Caenorhabditis elegans dim-1 (Disorganized muscle protein 1) [Q18066]

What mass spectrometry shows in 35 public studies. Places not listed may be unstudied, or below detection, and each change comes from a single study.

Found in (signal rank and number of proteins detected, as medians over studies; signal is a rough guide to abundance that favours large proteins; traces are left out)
L4 larva; #96 of 3800 (2 studies, 88 to 100)
whole animal; #120 of 4700 (4 studies, 74 to 160)
young adult; #100 of 3000 (4 studies, 51 to 230)
whole body; #140 of 4700 (11 studies, middle half 120 to 190)
whole organism; #150 of 3800 (7 studies, 61 to 190)
whole worm; #99 of 1400 (1 study)
dauer larva; #160 of 3100 (1 study)
larva; #180 of 3300 (1 study)
whole body (Caenorhabditis elegans with Salmonella enterica); #56 of 320 (1 study)
adult worm; #140 of 2100 (1 study)
gravid adult; #260 of 3400 (1 study)
embryo; #980 of 1900 (1 study)
gonad; #1400 of 2500 (1 study)

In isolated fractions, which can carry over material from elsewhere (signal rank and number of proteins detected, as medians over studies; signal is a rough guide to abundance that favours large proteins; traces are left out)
whole animal, insoluble fraction; #160 of 3900 (1 study)
whole-animal lysate, soluble fraction; #210 of 4000 (1 study)
larva, soluble fraction; #110 of 790 (1 study)
whole animal, polysomes; #230 of 2900 (1 study)
L4 larva, mitochondria; #330 of 5900 (1 study)

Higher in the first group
daf-2(e1370) vs wild type, both at day 15 of adulthood — whole adult C. elegans worms — 1.6× (n=4)

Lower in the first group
day 6 vs day 0, wild type — insoluble protein aggregates from Caenorhabditis elegans — 1.8× (n=3)

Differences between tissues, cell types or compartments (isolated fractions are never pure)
gonad vs intestine, tissue pooled from five worms — Caenorhabditis elegans — 11× higher (n=4)